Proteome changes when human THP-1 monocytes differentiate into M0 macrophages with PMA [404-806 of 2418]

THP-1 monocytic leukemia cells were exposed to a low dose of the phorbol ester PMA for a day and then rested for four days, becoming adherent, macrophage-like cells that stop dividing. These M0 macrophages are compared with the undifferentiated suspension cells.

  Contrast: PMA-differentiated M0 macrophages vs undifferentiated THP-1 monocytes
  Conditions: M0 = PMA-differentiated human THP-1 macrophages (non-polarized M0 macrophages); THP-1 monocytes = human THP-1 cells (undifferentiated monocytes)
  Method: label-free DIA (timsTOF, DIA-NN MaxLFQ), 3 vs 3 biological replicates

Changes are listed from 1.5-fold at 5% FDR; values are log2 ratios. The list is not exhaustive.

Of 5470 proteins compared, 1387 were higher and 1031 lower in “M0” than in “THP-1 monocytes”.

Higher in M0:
FERMT3 [Q86UX7]: +2.1, 3/3 agree, q=3e-07; CTSA [P10619]: +2.1, 3/3 agree, q=4e-07; ACAD8 [Q9UKU7]: +2.1, 3/3 agree, q=2e-07; MECP2 [P51608]: +2.1, 3/3 agree, q=7e-07; COX20 [Q5RI15]: +2.1, 3/3 agree, q=2e-06; ADGRE2 [Q9UHX3]: +2.1, 3/3 agree, q=0.0001; POR [P16435]: +2.1, 3/3 agree, q=1e-07; CD276 [Q5ZPR3]: +2.1, 3/3 agree, q=4e-06.
PLA2G15 [Q8NCC3]: +2.1, 3/3 agree, q=3e-07; TOLLIP [Q9H0E2]: +2.1, 3/3 agree, q=2e-07; PLOD1 [Q02809]: +2.1, 3/3 agree, q=1e-06; CMAS [Q8NFW8]: +2.1, 3/3 agree, q=4e-07; MBOAT7 [Q96N66]: +2.1, 3/3 agree, q=6e-06; BLVRB [P30043]: +2.1, 3/3 agree, q=3e-06; S100A11 [P31949]: +2.1, 3/3 agree, q=1e-05; SASH3 [O75995]: +2.1, 3/3 agree, q=2e-06.
GALNT4 [Q8N4A0]: +2.1, 3/3 agree, q=9e-05; TMBIM6 [P55061]: +2.1, 3/3 agree, q=3e-06; CTSH [P09668]: +2.1, 3/3 agree, q=3e-07; RBM47 [A0AV96]: +2.0, 3/3 agree, q=3e-05; GLUL [P15104]: +2.0, 3/3 agree, q=7e-07; MGST1 [P10620]: +2.0, 3/3 agree, q=2e-05; ACAA2 [P42765]: +2.0, 3/3 agree, q=1e-07; NHLRC3 [Q5JS37]: +2.0, 3/3 agree, q=3e-06.
CARD19 [Q96LW7]: +2.0, 3/3 agree, q=4e-06; SH3BGRL3 [Q9H299]: +2.0, 3/3 agree, q=2e-06; LMNA [P02545]: +2.0, 3/3 agree, q=1e-07; STX12 [Q86Y82]: +2.0, 3/3 agree, q=1e-06; SLC2A3 [P11169]: +2.0, 3/3 agree, q=0.0004; GNG7 [O60262]: +2.0, 3/3 agree, q=2e-06; SPRYD4 [Q8WW59]: +2.0, 3/3 agree, q=2e-06; CD68 [P34810]: +2.0, 3/3 agree, q=0.002.
ADGRE5 [P48960]: +2.0, 3/3 agree, q=4e-06; GALNT2 [Q10471]: +2.0, 3/3 agree, q=3e-07; TIMP1 [P01033]: +2.0, 3/3 agree, q=2e-06; WDFY4 [Q6ZS81]: +2.0, 3/3 agree, q=4e-07; IFI16 [Q16666]: +2.0, 3/3 agree, q=3e-07; AMPD3 [Q01432]: +2.0, 3/3 agree, q=0.0004; SMPD1 [P17405]: +2.0, 3/3 agree, q=0.0008; ASL [P04424]: +2.0, 3/3 agree, q=3e-07.
SLC49A4 [Q96SL1]: +2.0, 3/3 agree, q=0.0001; CRELD1 [Q96HD1]: +2.0, 3/3 agree, q=5e-06; RAP2B [P61225]: +1.9, 3/3 agree, q=0.0002; ERMP1 [Q7Z2K6]: +1.9, 3/3 agree, q=1e-07; FHL3 [Q13643]: +1.9, 3/3 agree, q=5e-07; BAIAP2 [Q9UQB8]: +1.9, 3/3 agree, q=8e-07; PURB [Q96QR8]: +1.9, 3/3 agree, q=5e-07; MANBA [O00462]: +1.9, 3/3 agree, q=3e-06.
CLPTM1 [O96005]: +1.9, 3/3 agree, q=2e-05; GLIPR2 [Q9H4G4]: +1.9, 3/3 agree, q=2e-06; MT-ND5 [P03915]: +1.9, 3/3 agree, q=5e-05; ME1 [P48163]: +1.9, 3/3 agree, q=2e-07; SGPP1 [Q9BX95]: +1.9, 3/3 agree, q=7e-06; APH1A [Q96BI3]: +1.9, 3/3 agree, q=5e-06; OSTM1 [Q86WC4]: +1.9, 3/3 agree, q=2e-05; NPC1 [O15118]: +1.9, 3/3 agree, q=2e-07.
SLC25A24 [Q6NUK1]: +1.9, 3/3 agree, q=1e-07; CYC1 [P08574]: +1.9, 3/3 agree, q=3e-07; GDE1 [Q9NZC3]: +1.9, 3/3 agree, q=5e-05; SDSL [Q96GA7]: +1.9, 3/3 agree, q=6e-07; TBXAS1 [P24557]: +1.9, 3/3 agree, q=0.004; GCLC [P48506]: +1.9, 3/3 agree, q=4e-07; EML4 [Q9HC35]: +1.9, 3/3 agree, q=3e-07; CDS2 [O95674]: +1.9, 3/3 agree, q=0.0003.
SLC35F6 [Q8N357]: +1.9, 3/3 agree, q=8e-05; MPC2 [O95563]: +1.8, 3/3 agree, q=3e-06; LPXN [O60711]: +1.8, 3/3 agree, q=2e-06; FAM162A [Q96A26]: +1.8, 3/3 agree, q=1e-05; TMEM63B [Q5T3F8]: +1.8, 3/3 agree, q=4e-06; UQCRC2 [P22695]: +1.8, 3/3 agree, q=3e-06; SMIM20 [Q8N5G0]: +1.8, 3/3 agree, q=7e-06; RRAS [P10301]: +1.8, 3/3 agree, q=0.0003.
GSTO1 [P78417]: +1.8, 3/3 agree, q=9e-07; SAMHD1 [Q9Y3Z3]: +1.8, 3/3 agree, q=1e-07; ARSA [P15289]: +1.8, 3/3 agree, q=2e-05; ANPEP [P15144]: +1.8, 3/3 agree, q=2e-07; MAN2B1 [O00754]: +1.8, 3/3 agree, q=2e-06; UQCRFS1 [P47985]: +1.8, 3/3 agree, q=3e-07; CORO1C [Q9ULV4]: +1.8, 3/3 agree, q=3e-07; FLOT1 [O75955]: +1.8, 3/3 agree, q=2e-06.
THBS4 [P35443]: +1.8, 3/3 agree, q=0.001; CHP1 [Q99653]: +1.8, 3/3 agree, q=3e-07; PCCA [P05165]: +1.8, 3/3 agree, q=3e-07; SFXN3 [Q9BWM7]: +1.8, 3/3 agree, q=3e-07; ETHE1 [O95571]: +1.8, 3/3 agree, q=2e-07; PCCB [P05166]: +1.8, 3/3 agree, q=2e-07; GIMAP5 [Q96F15]: +1.8, 3/3 agree, q=0.0002; MARCKS [P29966]: +1.8, 3/3 agree, q=4e-06.
NPEPL1 [Q8NDH3]: +1.8, 3/3 agree, q=4e-06; SPNS1 [Q9H2V7]: +1.8, 3/3 agree, q=2e-05; GOT2 [P00505]: +1.8, 3/3 agree, q=5e-07; SIRT5 [Q9NXA8]: +1.8, 3/3 agree, q=2e-05; DPM3 [Q9P2X0]: +1.8, 3/3 agree, q=8e-07; MGST3 [O14880]: +1.8, 3/3 agree, q=0.0002; AIFM2 [Q9BRQ8]: +1.8, 3/3 agree, q=0.001; TGFBI [Q15582]: +1.8, 3/3 agree, q=0.0003.
EEPD1 [Q7L9B9]: +1.8, 3/3 agree, q=4e-06; CLYBL [Q8N0X4]: +1.8, 3/3 agree, q=6e-05; THEM4 [Q5T1C6]: +1.8, 3/3 agree, q=6e-06; HK2 [P52789]: +1.8, 3/3 agree, q=3e-07; GAA [P10253]: +1.8, 3/3 agree, q=2e-06; SLC30A7 [Q8NEW0]: +1.8, 3/3 agree, q=3e-05; SURF1 [Q15526]: +1.8, 3/3 agree, q=8e-05; LRPAP1 [P30533]: +1.8, 3/3 agree, q=6e-07.
GNS [P15586]: +1.8, 3/3 agree, q=5e-07; UQCRC1 [P31930]: +1.7, 3/3 agree, q=9e-06; ABHD16A [O95870]: +1.7, 3/3 agree, q=2e-07; TK2 [O00142]: +1.7, 3/3 agree, q=2e-05; FIS1 [Q9Y3D6]: +1.7, 3/3 agree, q=9e-06; UQCRQ [O14949]: +1.7, 3/3 agree, q=1e-05; SDHAF2 [Q9NX18]: +1.7, 3/3 agree, q=0.003; NUCB1 [Q02818]: +1.7, 3/3 agree, q=5e-07.
ACOT1 [Q86TX2]: +1.7, 3/3 agree, q=3e-07; PKM [P14618]: +1.7, 3/3 agree, q=5e-07; ALDH3B1 [P43353]: +1.7, 3/3 agree, q=0.0003; NEU1 [Q99519]: +1.7, 3/3 agree, q=3e-07; GALC [P54803]: +1.7, 3/3 agree, q=1e-05; VAC14 [Q08AM6]: +1.7, 3/3 agree, q=1e-06; ACOX1 [Q15067]: +1.7, 3/3 agree, q=1e-06; MT-CO1 [P00395]: +1.7, 3/3 agree, q=2e-05.
CHI3L1 [P36222]: +1.7, 3/3 agree, q=1e-07; GATD3 [P0DPI2]: +1.7, 3/3 agree, q=2e-07; FHL1 [Q13642]: +1.7, 3/3 agree, q=0.001; UQCRH [P07919]: +1.7, 3/3 agree, q=3e-07; BCL2L1 [Q07817]: +1.7, 2/2 agree, q=0.01; GNPDA1 [P46926]: +1.7, 3/3 agree, q=3e-06; IFNGR1 [P15260]: +1.7, 3/3 agree, q=8e-06; DYNLT3 [P51808]: +1.7, 3/3 agree, q=0.0007.
GM2A [P17900]: +1.7, 3/3 agree, q=2e-06; FBLN1 [P23142]: +1.7, 3/3 agree, q=4e-05; ATP5F1C [P36542]: +1.7, 3/3 agree, q=1e-07; TMED5 [Q9Y3A6]: +1.7, 3/3 agree, q=7e-07; BCKDK [O14874]: +1.7, 3/3 agree, q=7e-06; DPM1 [O60762]: +1.7, 3/3 agree, q=7e-07; TWF2 [Q6IBS0]: +1.7, 3/3 agree, q=7e-07; CFI [P05156]: +1.7, 3/3 agree, q=0.01.
ITPR3 [Q14573]: +1.7, 3/3 agree, q=0.001; IDUA [P35475]: +1.7, 3/3 agree, q=0.0009; DLST [P36957]: +1.7, 3/3 agree, q=4e-07; PNPLA6 [Q8IY17]: +1.7, 3/3 agree, q=3e-07; HEXA [P06865]: +1.7, 3/3 agree, q=7e-07; RCN2 [Q14257]: +1.7, 3/3 agree, q=7e-07; DGLUCY [Q7Z3D6]: +1.7, 3/3 agree, q=9e-07; GLUD1 [P00367]: +1.7, 3/3 agree, q=1e-06.
CHCHD6 [Q9BRQ6]: +1.7, 3/3 agree, q=0.001; PSTPIP1 [O43586]: +1.7, 3/3 agree, q=8e-07; MAN2B2 [Q9Y2E5]: +1.7, 3/3 agree, q=1e-05; ACSF2 [Q96CM8]: +1.6, 3/3 agree, q=4e-06; ATP9B [O43861]: +1.6, 3/3 agree, q=1e-05; ZFYVE26 [Q68DK2]: +1.6, 3/3 agree, q=0.0002; RAB31 [Q13636]: +1.6, 3/3 agree, q=4e-07; DUSP23 [Q9BVJ7]: +1.6, 3/3 agree, q=3e-07.
TMEM43 [Q9BTV4]: +1.6, 3/3 agree, q=2e-07; DBN1 [Q16643]: +1.6, 3/3 agree, q=2e-05; OGDH [Q02218]: +1.6, 3/3 agree, q=2e-07; MCU [Q8NE86]: +1.6, 3/3 agree, q=6e-06; SPARC [P09486]: +1.6, 3/3 agree, q=1e-05; MTFP1 [Q9UDX5]: +1.6, 3/3 agree, q=0.0004; MICU1 [Q9BPX6]: +1.6, 3/3 agree, q=7e-05; PLGRKT [Q9HBL7]: +1.6, 3/3 agree, q=0.0001.
GSTK1 [Q9Y2Q3]: +1.6, 3/3 agree, q=4e-07; PRAF2 [O60831]: +1.6, 3/3 agree, q=0.0002; TPP1 [O14773]: +1.6, 3/3 agree, q=4e-05; MTIF3 [Q9H2K0]: +1.6, 3/3 agree, q=6e-05; SLC30A6 [Q6NXT4]: +1.6, 3/3 agree, q=0.003; PPM1L [Q5SGD2]: +1.6, 3/3 agree, q=0.0004; APOOL [Q6UXV4]: +1.6, 3/3 agree, q=9e-07; AUH [Q13825]: +1.6, 3/3 agree, q=5e-06.
GSN [P06396]: +1.6, 3/3 agree, q=4e-07; ANXA1 [P04083]: +1.6, 3/3 agree, q=4e-07; TMEM115 [Q12893]: +1.6, 2/2 agree, q=0.001; AMACR [Q9UHK6]: +1.6, 3/3 agree, q=0.0001; CCDC90B [Q9GZT6]: +1.6, 3/3 agree, q=1e-05; PFKFB4 [Q16877]: +1.6, 3/3 agree, q=0.0009; MACROH2A1 [O75367]: +1.6, 3/3 agree, q=2e-06; SLC9A6 [Q92581]: +1.6, 3/3 agree, q=0.0004.
DBT [P11182]: +1.6, 3/3 agree, q=7e-07; PPP1R18 [Q6NYC8]: +1.6, 3/3 agree, q=8e-07; MAP1S [Q66K74]: +1.6, 3/3 agree, q=1e-06; PROS1 [P07225]: +1.6, 3/3 agree, q=2e-05; REEP3 [Q6NUK4]: +1.6, 3/3 agree, q=0.007; VAT1 [Q99536]: +1.6, 3/3 agree, q=3e-06; ANXA5 [P08758]: +1.6, 3/3 agree, q=9e-07; PNKD [Q8N490]: +1.6, 3/3 agree, q=0.007.
ACADM [P11310]: +1.6, 3/3 agree, q=5e-07; TMEM147 [Q9BVK8]: +1.6, 3/3 agree, q=0.0002; PHB1 [P35232]: +1.6, 3/3 agree, q=3e-07; CAPZA2 [P47755]: +1.6, 3/3 agree, q=2e-06; SYNGR2 [O43760]: +1.6, 3/3 agree, q=1e-05; GLA [P06280]: +1.6, 3/3 agree, q=3e-06; H6PD [O95479]: +1.6, 3/3 agree, q=8e-07; ARL8A [Q96BM9]: +1.6, 3/3 agree, q=1e-05.
SCP2 [P22307]: +1.6, 3/3 agree, q=2e-06; LAMTOR3 [Q9UHA4]: +1.6, 3/3 agree, q=6e-05; SLC12A6 [Q9UHW9]: +1.6, 3/3 agree, q=2e-05; DPP7 [Q9UHL4]: +1.6, 3/3 agree, q=1e-06; ARL6IP5 [O75915]: +1.6, 3/3 agree, q=4e-06; LASP1 [Q14847]: +1.6, 3/3 agree, q=2e-07; ELOVL1 [Q9BW60]: +1.5, 3/3 agree, q=3e-06; LPGAT1 [Q92604]: +1.5, 3/3 agree, q=0.0006.
ISOC2 [Q96AB3]: +1.5, 3/3 agree, q=9e-06; SCAMP4 [Q969E2]: +1.5, 3/3 agree, q=8e-05.

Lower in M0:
RAB3D [O95716]: -1.5, 3/3 agree, q=3e-05; NUDC [Q9Y266]: -1.5, 3/3 agree, q=2e-06; BAZ1A [Q9NRL2]: -1.5, 3/3 agree, q=0.0002; NSL1 [Q96IY1]: -1.5, 2/2 agree, q=0.0001; JPT2 [Q9H910]: -1.5, 3/3 agree, q=9e-07; ARHGEF18 [Q6ZSZ5]: -1.5, 3/3 agree, q=2e-05; CMSS1 [Q9BQ75]: -1.5, 3/3 agree, q=4e-05; TARBP1 [Q13395]: -1.5, 3/3 agree, q=7e-06; SLC44A1 [Q8WWI5]: -1.5, 3/3 agree, q=0.0001; GOLPH3L [Q9H4A5]: -1.5, 3/3 agree, q=7e-06; CHAF1B [Q13112]: -1.5, 2/2 agree, q=0.007; RFC3 [P40938]: -1.5, 3/3 agree, q=8e-06; PNO1 [Q9NRX1]: -1.5, 2/2 agree, q=2e-05; CRABP1 [P29762]: -1.5, 2/2 agree, q=0.0001; CLNS1A [P54105]: -1.5, 3/3 agree, q=4e-06; CEP85 [Q6P2H3]: -1.5, 2/2 agree, q=7e-05; NOP14 [P78316]: -1.5, 3/3 agree, q=7e-06.
SNUPN [O95149]: -1.5, 3/3 agree, q=0.0001; ACACA [Q13085]: -1.4, 3/3 agree, q=2e-06; LIG3 [P49916]: -1.4, 3/3 agree, q=3e-06; STAU2 [Q9NUL3]: -1.4, 3/3 agree, q=8e-05; PDCD2 [Q16342]: -1.4, 3/3 agree, q=7e-05; RPRD1A [Q96P16]: -1.4, 3/3 agree, q=5e-06; MAX [P61244]: -1.4, 3/3 agree, q=7e-05; MSH2 [P43246]: -1.4, 3/3 agree, q=1e-06; CTDSPL2 [Q05D32]: -1.4, 3/3 agree, q=3e-06; PRKCB [P05771]: -1.4, 3/3 agree, q=1e-06; FLI1 [Q01543]: -1.4, 3/3 agree, q=5e-05; ALDH1L2 [Q3SY69]: -1.4, 3/3 agree, q=1e-05; CGGBP1 [Q9UFW8]: -1.4, 3/3 agree, q=4e-05; CACYBP [Q9HB71]: -1.4, 3/3 agree, q=4e-07; EPB41L2 [O43491]: -1.4, 3/3 agree, q=9e-07; RNASEH2B [Q5TBB1]: -1.4, 3/3 agree, q=8e-05; YY1AP1 [Q9H869]: -1.4, 2/2 agree, q=7e-05.
RFC2 [P35250]: -1.4, 3/3 agree, q=2e-06; CCDC97 [Q96F63]: -1.4, 3/3 agree, q=2e-05; POLD1 [P28340]: -1.4, 3/3 agree, q=9e-07; CTPS1 [P17812]: -1.4, 3/3 agree, q=4e-07; AIG1 [Q9NVV5]: -1.4, 2/2 agree, q=0.0002; KNTC1 [P50748]: -1.4, 3/3 agree, q=6e-05; ACOT7 [O00154]: -1.4, 3/3 agree, q=4e-05; LAT2 [Q9GZY6]: -1.4, 3/3 agree, q=0.0003; RBM4B [Q9BQ04]: -1.4, 3/3 agree, q=0.001; MKI67 [P46013]: -1.4, 3/3 agree, q=8e-06; BMI1 [P35226]: -1.4, 3/3 agree, q=4e-05; S100P [P25815]: -1.4, 3/3 agree, q=6e-06; PDCD2L [Q9BRP1]: -1.3, 2/2 agree, q=0.0002; EEF1AKMT2 [Q5JPI9]: -1.3, 3/3 agree, q=0.0003; RCSD1 [Q6JBY9]: -1.3, 3/3 agree, q=4e-06; CHD1L [Q86WJ1]: -1.3, 3/3 agree, q=4e-06; NUDCD3 [Q8IVD9]: -1.3, 3/3 agree, q=2e-05.
PLA2G4A [P47712]: -1.3, 3/3 agree, q=3e-05; FKBP5 [Q13451]: -1.3, 3/3 agree, q=6e-06; DHRS9 [Q9BPW9]: -1.3, 3/3 agree, q=1e-05; MSTO1 [Q9BUK6]: -1.3, 3/3 agree, q=3e-06; CALCOCO2 [Q13137]: -1.3, 3/3 agree, q=0.0002; RSRC2 [Q7L4I2]: -1.3, 2/2 agree, q=0.0002; RCC2 [Q9P258]: -1.3, 3/3 agree, q=0.0001; FAF1 [Q9UNN5]: -1.3, 3/3 agree, q=5e-07; TCEA1 [P23193]: -1.3, 3/3 agree, q=1e-06; CWC27 [Q6UX04]: -1.3, 3/3 agree, q=1e-05; METAP2 [P50579]: -1.3, 3/3 agree, q=0.0001; GART [P22102]: -1.3, 3/3 agree, q=5e-07; WIPF1 [O43516]: -1.3, 3/3 agree, q=8e-07; UBR7 [Q8N806]: -1.3, 3/3 agree, q=3e-05; TARS1 [P26639]: -1.3, 3/3 agree, q=9e-07; OGFOD1 [Q8N543]: -1.3, 2/2 agree, q=0.0001; ATXN10 [Q9UBB4]: -1.3, 3/3 agree, q=1e-06.
PSAT1 [Q9Y617]: -1.3, 3/3 agree, q=3e-06; TSR1 [Q2NL82]: -1.3, 3/3 agree, q=7e-06; KTI12 [Q96EK9]: -1.3, 3/3 agree, q=3e-06; ASF1A [Q9Y294]: -1.3, 3/3 agree, q=8e-06; FNBP1 [Q96RU3]: -1.3, 3/3 agree, q=2e-05; BUD23 [O43709]: -1.3, 3/3 agree, q=4e-05; AARS1 [P49588]: -1.3, 3/3 agree, q=2e-06; MRTFA [Q969V6]: -1.3, 3/3 agree, q=0.009; ADI1 [Q9BV57]: -1.3, 3/3 agree, q=0.0001; UHRF2 [Q96PU4]: -1.3, 3/3 agree, q=4e-05; USP10 [Q14694]: -1.3, 3/3 agree, q=4e-06; SCRIB [Q14160]: -1.2, 3/3 agree, q=1e-05; PCID2 [Q5JVF3]: -1.2, 3/3 agree, q=4e-05; CFDP1 [Q9UEE9]: -1.2, 3/3 agree, q=0.0001; ARHGEF2 [Q92974]: -1.2, 3/3 agree, q=1e-06; NFATC2 [Q13469]: -1.2, 3/3 agree, q=0.0004; PSMG2 [Q969U7]: -1.2, 3/3 agree, q=2e-06.
GNE [Q9Y223]: -1.2, 3/3 agree, q=2e-05; MOB3A [Q96BX8]: -1.2, 3/3 agree, q=1e-05; EIF4H [Q15056]: -1.2, 3/3 agree, q=5e-06; DNAJC9 [Q8WXX5]: -1.2, 3/3 agree, q=3e-06; IRAG2 [Q12912]: -1.2, 3/3 agree, q=1e-05; FRG1 [Q14331]: -1.2, 3/3 agree, q=4e-06; ALDH18A1 [P54886]: -1.2, 3/3 agree, q=2e-06; PNISR [Q8TF01]: -1.2, 3/3 agree, q=6e-06; CD74 [P04233]: -1.2, 3/3 agree, q=0.0003; EMG1 [Q92979]: -1.2, 3/3 agree, q=2e-06; CBX4 [O00257]: -1.2, 2/2 agree, q=0.02; IKZF1 [Q13422]: -1.2, 3/3 agree, q=5e-05; LPCAT1 [Q8NF37]: -1.2, 3/3 agree, q=0.0003; NT5DC1 [Q5TFE4]: -1.2, 3/3 agree, q=0.0004; LIN28B [Q6ZN17]: -1.2, 3/3 agree, q=0.0001; NOM1 [Q5C9Z4]: -1.2, 2/2 agree, q=0.0006; RCOR1 [Q9UKL0]: -1.2, 3/3 agree, q=2e-06.
MDN1 [Q9NU22]: -1.2, 3/3 agree, q=3e-06; TUBA4A [P68366]: -1.2, 3/3 agree, q=1e-05; GATAD2A [Q86YP4]: -1.2, 3/3 agree, q=2e-06; STK39 [Q9UEW8]: -1.2, 2/2 agree, q=0.0006; LIG1 [P18858]: -1.2, 3/3 agree, q=1e-05; RB1 [P06400]: -1.2, 3/3 agree, q=4e-06; PPP1CC [P36873]: -1.2, 3/3 agree, q=4e-05; SAMD1 [Q6SPF0]: -1.2, 2/2 agree, q=0.0007; RGS19 [P49795]: -1.2, 3/3 agree, q=4e-05; PUM3 [Q15397]: -1.2, 3/3 agree, q=4e-06; MAD2L1BP [Q15013]: -1.2, 2/2 agree, q=0.002; EZH2 [Q15910]: -1.2, 2/2 agree, q=0.0006; ARHGAP17 [Q68EM7]: -1.2, 3/3 agree, q=8e-05; SUDS3 [Q9H7L9]: -1.2, 3/3 agree, q=8e-05; RSBN1L [Q6PCB5]: -1.2, 2/2 agree, q=0.003; CBFB [Q13951]: -1.2, 3/3 agree, q=4e-06; XPO5 [Q9HAV4]: -1.2, 3/3 agree, q=3e-06.
PRKD2 [Q9BZL6]: -1.2, 3/3 agree, q=0.001; CCDC137 [Q6PK04]: -1.2, 3/3 agree, q=0.0006; EGLN1 [Q9GZT9]: -1.2, 3/3 agree, q=4e-05; TBC1D2B [Q9UPU7]: -1.2, 3/3 agree, q=1e-05; MIER1 [Q8N108]: -1.2, 3/3 agree, q=0.0003; ARHGDIB [P52566]: -1.2, 3/3 agree, q=2e-06; MTM1 [Q13496]: -1.2, 3/3 agree, q=5e-06; FOXJ3 [Q9UPW0]: -1.1, 3/3 agree, q=0.0005; DDX24 [Q9GZR7]: -1.1, 3/3 agree, q=1e-05; SIN3A [Q96ST3]: -1.1, 3/3 agree, q=4e-05; TBCB [Q99426]: -1.1, 3/3 agree, q=2e-06; C9orf78 [Q9NZ63]: -1.1, 3/3 agree, q=0.0004; DDX18 [Q9NVP1]: -1.1, 3/3 agree, q=8e-06; CSE1L [P55060]: -1.1, 3/3 agree, q=1e-06; NIFK [Q9BYG3]: -1.1, 3/3 agree, q=6e-06; FCF1 [Q9Y324]: -1.1, 3/3 agree, q=5e-05; DEF6 [Q9H4E7]: -1.1, 3/3 agree, q=6e-05.
WDR12 [Q9GZL7]: -1.1, 3/3 agree, q=2e-06; UBE2E1 [P51965]: -1.1, 3/3 agree, q=3e-05; POLD2 [P49005]: -1.1, 3/3 agree, q=7e-06; DDX50 [Q9BQ39]: -1.1, 3/3 agree, q=8e-06; DDX47 [Q9H0S4]: -1.1, 3/3 agree, q=8e-06; PXK [Q7Z7A4]: -1.1, 3/3 agree, q=9e-05; IL1RAP [Q9NPH3]: -1.1, 2/2 agree, q=0.03; TEX30 [Q5JUR7]: -1.1, 2/2 agree, q=0.0004; IMP3 [Q9NV31]: -1.1, 3/3 agree, q=0.0001; MRC2 [Q9UBG0]: -1.1, 3/3 agree, q=0.0001; DERPC [P0CG12]: -1.1, 3/3 agree, q=4e-05; NSMCE1 [Q8WV22]: -1.1, 2/2 agree, q=0.004; CBX8 [Q9HC52]: -1.1, 3/3 agree, q=7e-05; ZC3H11A [O75152]: -1.1, 3/3 agree, q=6e-06; CLEC11A [Q9Y240]: -1.1, 3/3 agree, q=6e-05; CAPRIN1 [Q14444]: -1.1, 3/3 agree, q=2e-05; PIK3CD [O00329]: -1.1, 3/3 agree, q=3e-05.
SUZ12 [Q15022]: -1.1, 3/3 agree, q=2e-05; PHC3 [Q8NDX5]: -1.1, 3/3 agree, q=0.008; DDX56 [Q9NY93]: -1.1, 3/3 agree, q=9e-06; DHPS [P49366]: -1.1, 3/3 agree, q=5e-05; NAP1L4 [Q99733]: -1.1, 3/3 agree, q=3e-05; POLD3 [Q15054]: -1.1, 3/3 agree, q=3e-05; SMCHD1 [A6NHR9]: -1.1, 3/3 agree, q=3e-06; CNN2 [Q99439]: -1.1, 3/3 agree, q=1e-06; NRF1 [Q16656]: -1.1, 3/3 agree, q=0.001; MARCKSL1 [P49006]: -1.1, 2/2 agree, q=0.003; ARMC6 [Q6NXE6]: -1.1, 3/3 agree, q=0.0004; INSR [P06213]: -1.1, 3/3 agree, q=4e-05; IMPDH1 [P20839]: -1.1, 3/3 agree, q=2e-05; EPB41 [P11171]: -1.1, 2/2 agree, q=0.01; PPA1 [Q15181]: -1.1, 3/3 agree, q=1e-06; AACS [Q86V21]: -1.1, 3/3 agree, q=0.003; CCDC32 [Q9BV29]: -1.1, 3/3 agree, q=0.001.
PSMG1 [O95456]: -1.1, 3/3 agree, q=5e-06; ADNP [Q9H2P0]: -1.1, 3/3 agree, q=9e-06; CES1 [P23141]: -1.1, 3/3 agree, q=8e-06; C12orf57 [Q99622]: -1.1, 3/3 agree, q=0.0002; DDX39A [O00148]: -1.1, 3/3 agree, q=0.0001; PTGES3 [Q15185]: -1.1, 3/3 agree, q=1e-05; CDAN1 [Q8IWY9]: -1.1, 3/3 agree, q=9e-05; UBA5 [Q9GZZ9]: -1.1, 3/3 agree, q=9e-05; CHCHD2 [Q9Y6H1]: -1.1, 3/3 agree, q=0.005; SLC2A1 [P11166]: -1.1, 3/3 agree, q=1e-06; RIOK2 [Q9BVS4]: -1.1, 3/3 agree, q=0.0007; TMED8 [Q6PL24]: -1.1, 3/3 agree, q=5e-05; YTHDF1 [Q9BYJ9]: -1.1, 3/3 agree, q=0.003; ELF1 [P32519]: -1.1, 3/3 agree, q=0.0001; AHSA1 [O95433]: -1.1, 3/3 agree, q=5e-05; UBAP2 [Q5T6F2]: -1.1, 3/3 agree, q=0.0003; SUMO1 [P63165]: -1.1, 3/3 agree, q=4e-05.
CBX3 [Q13185]: -1.1, 3/3 agree, q=4e-06; ZNF830 [Q96NB3]: -1.1, 3/3 agree, q=0.007; SCD [O00767]: -1.1, 2/2 agree, q=0.01; RBBP7 [Q16576]: -1.1, 3/3 agree, q=2e-06; ZC3HAV1L [Q96H79]: -1.1, 3/3 agree, q=1e-05; NFATC1 [O95644]: -1.1, 3/3 agree, q=0.03; ESF1 [Q9H501]: -1.1, 3/3 agree, q=3e-05; SMAD2 [Q15796]: -1.1, 3/3 agree, q=0.0005; PTEN [P60484]: -1.1, 2/2 agree, q=0.005; CD99 [P14209]: -1.1, 3/3 agree, q=5e-05; CDC123 [O75794]: -1.1, 3/3 agree, q=0.0003; PA2G4 [Q9UQ80]: -1.1, 3/3 agree, q=9e-06; PAK4 [O96013]: -1.1, 2/2 agree, q=0.001; ARID2 [Q68CP9]: -1.1, 3/3 agree, q=0.0002.